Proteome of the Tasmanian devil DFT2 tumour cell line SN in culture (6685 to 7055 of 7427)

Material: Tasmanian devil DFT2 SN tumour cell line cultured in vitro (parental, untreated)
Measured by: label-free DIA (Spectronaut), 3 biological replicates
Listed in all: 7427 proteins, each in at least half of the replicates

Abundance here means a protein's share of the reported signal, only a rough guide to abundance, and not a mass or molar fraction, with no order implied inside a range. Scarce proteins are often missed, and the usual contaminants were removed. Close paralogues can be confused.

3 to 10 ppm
A0A7N4NGZ0 (BMERB domain-containing protein); A0A7N4NUW8 (FA complementation group F); A0A7N4PFS1 (Uncharacterized protein); A0A7N4PHQ7 (DnaJ heat shock protein family (Hsp40) member B14); A0A7N4PJV4 (Rad50/SbcC-type AAA domain-containing protein); ABHD17A (Abhydrolase domain containing 17A, depalmitoylase); ADAMTS14 (ADAM metallopeptidase with thrombospondin type 1 motif 14); ADIRF (Adipogenesis regulatory factor); AHR (Aryl hydrocarbon receptor); AKAP8 (A-kinase anchoring protein 8); ANKIB1 (RBR-type E3 ubiquitin transferase); ANKRD10 (Ankyrin repeat domain 10); ANKRD49 (Ankyrin repeat domain 49); ANKS3 (Ankyrin repeat and sterile alpha motif domain containing 3); AP4E1 (Adaptor related protein complex 4 subunit epsilon 1); AP5M1 (AP-5 complex subunit mu-1); ARHGAP39 (Rho GTPase activating protein 39); ATG14 (Autophagy related 14); ATP13A2 (ATPase cation transporting 13A2); AUTS2 (Activator of transcription and developmental regulator AUTS2); B4GALT1 (Beta-1,4-galactosyltransferase); BBS9 (Bardet-Biedl syndrome 9); BBX (BBX high mobility group box domain containing); BEND3 (BEN domain containing 3).
BICC1 (BicC family RNA binding protein 1); BMPR2 (receptor protein serine/threonine kinase); BRD9 (Bromodomain containing 9); C15orf61 (Chromosome 15 open reading frame 61); CABIN1 (Calcineurin-binding protein cabin-1 MEF2-binding domain-containing protein); CACFD1 (Calcium channel flower domain containing 1); CARD6 (CARD domain-containing protein); CASP2 (Caspase 2); CCDC186 (Coiled-coil domain containing 186); CCNC (Cyclin C); CCP110 (Centriolar coiled-coil protein 110); CDC42EP3 (CDC42 effector protein 3); CDH3 (Cadherin domain-containing protein); CDK12 (Cyclin dependent kinase 12); CEBPZOS (CEBPZ opposite strand); CENPH (Centromere protein H C-terminal domain-containing protein); CILK1 (Ciliogenesis associated kinase 1); CLN3 (Battenin); CLU (Clusterin); CRYBG1 (Crystallin beta-gamma domain containing 1); CSF1 (Macrophage colony-stimulating factor 1); CUL9 (Cullin 9); DNAJC28 (DnaJ heat shock protein family (Hsp40) member C28); DRC3 (Dynein regulatory complex subunit 3).
DTNA (Dystrobrevin alpha); DTX4 (E3 ubiquitin-protein ligase); E2F3 (E2F transcription factor 3); ECT2 (Epithelial cell transforming 2); EFR3A (EFR3 homolog A); EMILIN1 (Elastin microfibril interfacer 1); F10 (Coagulation factor X); FAM135A (Family with sequence similarity 135 member A); FAM83H (Family with sequence similarity 83 member H); FBXL15 (F-box and leucine rich repeat protein 15); FEZ2 (Fasciculation and elongation protein zeta 2); FMO5 (Flavin-containing monooxygenase 5); FOXJ2 (Fork-head domain-containing protein); FOXO1 (Forkhead box protein O1); FOXO3 (Fork-head domain-containing protein); G3VDS5 (Ig-like domain-containing protein); G3VLM8 (RecF/RecN/SMC N-terminal domain-containing protein); G3WFQ7 (VWFA domain-containing protein); G3WMW3 (WH2 domain-containing protein); GALNT11 (Polypeptide N-acetylgalactosaminyltransferase); GNA12 (G protein subunit alpha 12); GON4L (Myb-like domain-containing protein); GPATCH1 (G-patch domain containing 1); GPATCH11 (G patch domain-containing protein 11).
GRK5 (G protein-coupled receptor kinase); HAUS2 (HAUS augmin like complex subunit 2); HAUS8 (HAUS augmin-like complex subunit 8); HDAC7 (Histone deacetylase); HECA (Hdc homolog, cell cycle regulator); HIF1AN (Hypoxia inducible factor 1 subunit alpha inhibitor); HMG20B (High mobility group 20B); HOOK2 (Hook microtubule tethering protein 2); HTRA1 (HtrA serine peptidase 1); ICMT (Protein-S-isoprenylcysteine O-methyltransferase); IFT172 (Intraflagellar transport 172); IFT80 (Intraflagellar transport 80); IFT88 (Intraflagellar transport 88); IGFBP6 (Insulin like growth factor binding protein 6); INPP5B (phosphoinositide 5-phosphatase); ITGA8 (Integrin subunit alpha 8); ITPKC (Kinase); KCTD3 (Potassium channel tetramerization domain containing 3); KDM8 (Lysine demethylase 8); KIF16B (Kinesin family member 16B); KIFC3 (Kinesin-like protein); KLHL11 (Kelch like family member 11); KLHL28 (Kelch like family member 28); LETMD1 (LETM1 domain containing 1).
LOC100913944 (Schwannomin interacting protein 1 C-terminal domain-containing protein); LOC100914848 (AIG1-type G domain-containing protein); LOC100920151 (Uncharacterized protein); LOC100923299 (Methyl-CpG binding domain protein 1); LOC100924766 (Cytochrome P450 family 4 subfamily A member 11); LOC116419022 (Acyl-CoA thioesterase 6); LPAR1 (Lysophosphatidic acid receptor 1); LRIF1 (Ligand dependent nuclear receptor interacting factor 1); LRRC1 (Leucine rich repeat containing 1); LZTR1 (Leucine zipper like transcription regulator 1); MAGI1 (Membrane associated guanylate kinase, WW and PDZ domain containing 1); MAP3K5 (mitogen-activated protein kinase kinase kinase); MBTPS2 (Membrane-bound transcription factor site-2 protease); MCEE (VOC domain-containing protein); MCRS1 (Microspherule protein 1); MEGF6 (Multiple EGF like domains 6); MIS18BP1 (SANTA domain-containing protein); MMAA (Metabolism of cobalamin associated A); MON1A (Vacuolar fusion protein MON1 homolog); MSL3 (MSL complex subunit 3); N4BP2L2 (NEDD4 binding protein 2 like 2); NEFM (Neurofilament medium chain); NFAT5 (Nuclear factor of activated T cells 5); NFXL1 (Nuclear transcription factor, X-box binding like 1).
NHSL3 (NHS like 3); NIPSNAP3A (NIPSNAP domain-containing protein); NMI (N-myc and STAT interactor); NPM2 (Nucleoplasmin core domain-containing protein); NPR2 (Guanylate cyclase); NUF2 (Kinetochore protein Nuf2 N-terminal domain-containing protein); ORMDL3 (ORMDL sphingolipid biosynthesis regulator 3); OSBPL3 (Oxysterol-binding protein); OSBPL7 (Oxysterol-binding protein); OXCT1 (Succinyl-CoA:3-ketoacid-coenzyme A transferase); PALMD (Palmdelphin); PEX2 (Peroxisome biogenesis factor 2); PIAS1 (Protein inhibitor of activated STAT 1); PIGH (Phosphatidylinositol glycan anchor biosynthesis class H); PIGN (GPI ethanolamine phosphate transferase 1); PIP4K2C (Phosphatidylinositol-5-phosphate 4-kinase type 2 gamma); PLAT (Plasminogen activator); PLEKHO1 (Pleckstrin homology domain containing O1); PLLP (Plasmolipin); PLTP (Phospholipid transfer protein); POT1 (Protection of telomeres protein 1); PPP1R9A (Protein phosphatase 1 regulatory subunit 9A); RANGRF (RAN guanine nucleotide release factor); RFX1 (Regulatory factor X1).
RIN2 (Ras and Rab interactor 2); RINT1 (RAD50 interactor 1); RLF (RLF zinc finger); RNF213 (Ring finger protein 213); RNLS (Renalase, FAD dependent amine oxidase); RPS6KA2 (Ribosomal protein S6 kinase); RWDD3 (RWD domain-containing protein 3); RXRG (Retinoic acid receptor RXR); SAT2 (Spermidine/spermine N1-acetyltransferase family member 2); SCLT1 (Sodium channel and clathrin linker 1); SCYL3 (SCY1 like pseudokinase 3); SENP6 (SUMO specific peptidase 6); SFT2D1 (Vesicle transport protein); SLC29A3 (Solute carrier family 29 member 3); SLC50A1 (Sugar transporter SWEET1); SPC25 (Kinetochore protein SPC25); ST3GAL1 (ST3 beta-galactoside alpha-2,3-sialyltransferase 1); STK17A (Protein kinase domain-containing protein); SULF2 (Extracellular sulfatase); SYT11 (C2 domain-containing protein); TBC1D8B (Rab-GAP TBC domain-containing protein); TDRD7 (Tudor domain-containing protein 7); TEX30 (KANL3/Tex30 alpha/beta hydrolase-like domain-containing protein); TGFBI (Transforming growth factor beta induced).
TMEM120B (Transmembrane protein 120B); TMEM242 (Transmembrane protein 242); TMEM38B (Transmembrane protein 38B); TSTD2 (Thiosulfate sulfurtransferase like domain containing 2); TUBGCP5 (Gamma-tubulin complex component); TXNDC11 (Thioredoxin domain containing 11); TXNIP (Thioredoxin interacting protein); UBIAD1 (UbiA prenyltransferase domain-containing protein 1); UBR2 (E3 ubiquitin-protein ligase); ULK1 (non-specific serine/threonine protein kinase); UPF3A (UPF3A regulator of nonsense mediated mRNA decay); UROS (uroporphyrinogen-III synthase); USP22 (Ubiquitin carboxyl-terminal hydrolase); USP45 (Ubiquitin carboxyl-terminal hydrolase); VCAN (Versican); WRAP73 (WD repeat containing, antisense to TP73); ZBTB21 (Zinc finger and BTB domain containing 21); ZC4H2 (C4H2-type domain-containing protein); ZFAND5 (Zinc finger AN1-type containing 5); ZNF24 (Zinc finger protein 24); ZNF385A (Zinc finger protein 385A); ZNF644 (Zinc finger protein 644); ZSCAN2 (Zinc finger and SCAN domain containing 2); ZSWIM9 (SWIM-type domain-containing protein).

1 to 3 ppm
A0A7N4PAK2 (RecF/RecN/SMC N-terminal domain-containing protein); A0A7N4PXH6 (Tonsoku-like protein); ABAT (4-aminobutyrate aminotransferase, mitochondrial); ABCC10 (ATP binding cassette subfamily C member 10); ABHD6 (Abhydrolase domain containing 6, acylglycerol lipase); ADAT2 (tRNA-specific adenosine deaminase 2); ADGRL3 (Adhesion G protein-coupled receptor L3); ADPRM (ADP-ribose/CDP-alcohol diphosphatase, manganese dependent); ALKBH1 (AlkB homolog 1, histone H2A dioxygenase); ANAPC16 (Anaphase-promoting complex subunit 16); ANGPTL4 (Angiopoietin like 4); ARHGAP21 (Rho GTPase activating protein 21); ARHGAP36 (Rho-GAP domain-containing protein); ARMC9 (LisH domain-containing protein ARMC9); ATP8B2 (Phospholipid-transporting ATPase); C1GALT1C1 (C1GALT1 specific chaperone 1); C2 (Complement C2); C3H3orf33 (Uncharacterized protein); C6orf89 (Bombesin receptor activated protein); CACNA2D2 (Calcium voltage-gated channel auxiliary subunit alpha2delta 2).
CANT1 (Calcium activated nucleotidase 1); CCDC71 (Coiled-coil domain containing 71); CCNB3 (Cyclin N-terminal domain-containing protein); CD14 (Monocyte differentiation antigen CD14); CDCA7L (Cell division cycle associated 7 like); CDH6 (Cadherin 6); CDK16 (Protein kinase domain-containing protein); CDR2 (Cerebellar degeneration related protein 2); CIB1 (Calcium and integrin binding 1); CIBAR1 (CBY1 interacting BAR domain containing 1); CMTR2 (Cap-specific mRNA (nucleoside-2'-O-)-methyltransferase 2); CNKSR2 (Connector enhancer of kinase suppressor of Ras 2); CRTC3 (CREB regulated transcription coactivator 3); CTNND2 (Catenin delta 2); CTSH (Cathepsin H); DAAM2 (Dishevelled associated activator of morphogenesis 2); DET1 (DET1 partner of COP1 E3 ubiquitin ligase); DLG5 (Discs large MAGUK scaffold protein 5); DOCK6 (Dedicator of cytokinesis 6); DROSHA (Drosha ribonuclease III).
DTNBP1 (Dystrobrevin binding protein 1); E2F4 (E2F transcription factor 4); EFEMP1 (EGF containing fibulin extracellular matrix protein 1); EPHB3 (receptor protein-tyrosine kinase); EXT1 (Exostosin glycosyltransferase 1); FASTKD5 (FAST kinase domains 5); FGFR1OP2 (FGFR1 oncogene partner 2); FPGT (Fucose-1-phosphate guanylyltransferase); G3VI35 (Annexin); G3VY31 (Chloride intracellular channel protein); GAL3ST1 (Galactose-3-O-sulfotransferase 1); GALNT17 (Polypeptide N-acetylgalactosaminyltransferase); GCAT (Glycine C-acetyltransferase); GGH (folate gamma-glutamyl hydrolase); GLRX2 (Glutaredoxin 2); GPC6 (Glypican 6); GRIA3 (Glutamate receptor); GRIK2 (Glutamate receptor); GTF3C6 (General transcription factor IIIC subunit 6); GULP1 (GULP PTB domain containing engulfment adaptor 1).
HIP1R (Huntingtin interacting protein 1 related); HNMT (Histamine N-methyltransferase); IDS (Sulfatase N-terminal domain-containing protein); IFI35 (NID domain-containing protein); INSR (Tyrosine-protein kinase receptor); ITGA11 (Integrin subunit alpha 11); ITIH2 (Inter-alpha-trypsin inhibitor heavy chain 2); ITPRIPL2 (ITPRIP like 2); KIF7 (Kinesin family member 7); KLHL18 (Kelch like family member 18); KLHL24 (Kelch like family member 24); KLHL8 (Kelch like family member 8); KRIT1 (KRIT1 ankyrin repeat containing); KRT19 (Keratin 19); LMOD1 (Leiomodin 1); LOC100913481 (Mitochondrial inner membrane protease subunit); LOC100914020 (RNA helicase); LOC100915272 (AIG1-type G domain-containing protein); LOC100919303 (Tetraspanin); LOC100919403 (Cytochrome c oxidase copper chaperone COX17).
LOC100922483 (Zinc finger protein 396); LOC100925857 (C2H2-type domain-containing protein); LOC100934407 (NADP-retinol dehydrogenase); LOC100935065 (Prefoldin subunit 3); LOC105749106 (Spermatogenesis associated 2); LOC105749301 (Methyl-CpG binding domain protein 1); LPCAT4 (Phospholipid/glycerol acyltransferase domain-containing protein); LRIG2 (Leucine rich repeats and immunoglobulin like domains 2); LRP2 (LDL receptor related protein 2); LSM10 (LSM10, U7 small nuclear RNA associated); MAP3K1 (Mitogen-activated protein kinase kinase kinase 1); METTL18 (Methyltransferase like 18); METTL2A (tRNA N(3)-methylcytidine methyltransferase); MIEF1 (Mitochondrial elongation factor 1); MISP3 (A-kinase anchor protein 2 C-terminal domain-containing protein); MPV17L2 (MPV17 mitochondrial inner membrane protein like 2); MTERF2 (Mitochondrial transcription termination factor 2); MTHFD2L (methenyltetrahydrofolate cyclohydrolase); MXRA5 (Matrix remodeling associated 5); MYH11 (Myosin heavy chain 11).
MYH8 (Myosin heavy chain 8); NAT9 (N-acetyltransferase domain-containing protein); NCAM1 (Neural cell adhesion molecule 1); NCOA4 (Nuclear coactivator domain-containing protein); NEK10 (NIMA related kinase 10); NRBF2 (Nuclear receptor binding factor 2); ODF2 (Outer dense fiber of sperm tails 2); OPLAH (5-oxoprolinase, ATP-hydrolysing); PARP16 (Poly [ADP-ribose] polymerase); PDP2 (Pyruvate dehydrogenase phosphatase catalytic subunit 2); PHLPP1 (PH domain and leucine rich repeat protein phosphatase 1); PIK3CB (phosphatidylinositol-4,5-bisphosphate 3-kinase); PIK3R2 (Phosphoinositide-3-kinase regulatory subunit 2); PLEKHG1 (Pleckstrin homology and RhoGEF domain containing G1); PLEKHH3 (Pleckstrin homology, MyTH4 and FERM domain containing H3); PNPLA8 (Patatin like phospholipase domain containing 8); POC1A (POC1 centriolar protein A); POGK (Pogo transposable element derived with KRAB domain); POLG (DNA polymerase subunit gamma-1); PPP3CC (Serine/threonine-protein phosphatase).
PRDM10 (PR domain zinc finger protein 10); PRKD2 (protein kinase C); PRX (Periaxin); PTRH1 (Peptidyl-tRNA hydrolase 1 homolog); R3HCC1 (R3H domain-containing protein); RALGDS (Ral guanine nucleotide dissociation stimulator); RASAL2 (RAS protein activator like 2); RASGEF1C (Protein kinase domain-containing protein); RASSF2 (Ras association domain family member 2); RELL1 (RELT like 1); REPIN1 (C2H2-type domain-containing protein); RFWD3 (Ring finger and WD repeat domain 3); RFX5 (Regulatory factor X5); RHBDD3 (Uncharacterized protein); RNF130 (RING-type domain-containing protein); RNF34 (Ring finger protein 34); RPAP2 (RNA polymerase II subunit B1 CTD phosphatase RPAP2 homolog); RPS6KB2 (Ribosomal protein S6 kinase); SCMH1 (Scm polycomb group protein homolog 1); SGCB (Beta-sarcoglycan).
SGSM3 (RUN and TBC1 domain-containing protein 3); SH3D19 (SH3 domain containing 19); SLC20A1 (Phosphate transporter); SLC25A26 (Solute carrier family 25 member 26); SLC25A42 (Solute carrier family 25 member 42); SLC25A46 (Solute carrier family 25 member 46); SLC29A1 (Solute carrier family 29 member 1 (Augustine blood group)); SLC35B4 (Solute carrier family 35 member B4); SOWAHC (Sosondowah ankyrin repeat domain family member C); SPINDOC (Spindlin interactor and repressor of chromatin binding); TANC2 (Tetratricopeptide repeat, ankyrin repeat and coiled-coil containing 2); TBCEL (Tubulin folding cofactor E like); TBL1X (LisH domain-containing protein); TDP2 (Endonuclease/exonuclease/phosphatase domain-containing protein); TENT2 (Terminal nucleotidyltransferase 2); TET2 (Methylcytosine dioxygenase TET); TFAP4 (Transcription factor AP-4); TFEB (Transcription factor EB); THADA (tRNA (32-2'-O)-methyltransferase regulator THADA); THAP12 (THAP domain containing 12).
TLR2 (Toll-like receptor 2); TMCC1 (Transmembrane and coiled-coil domain family 1); TMEM208 (Transmembrane protein 208); TPGS1 (Tubulin polyglutamylase complex subunit 1); TRAF7 (TNF receptor associated factor 7); TSPAN5 (Tetraspanin); TTC33 (Uncharacterized protein); TXLNG (Taxilin gamma); UNC13A (Protein unc-13 homolog A); WDR24 (GATOR complex protein WDR24); WDR62 (WD repeat domain 62); WWP2 (E3 ubiquitin-protein ligase); YDJC (Carbohydrate deacetylase); ZCCHC9 (Zinc finger CCHC-type containing 9); ZDHHC21 (Palmitoyltransferase); ZHX1 (Zinc fingers and homeoboxes 1); ZNF516 (Zinc finger protein 516); ZNF654 (Zinc finger protein 654); ZNRF2 (Zinc and ring finger 2).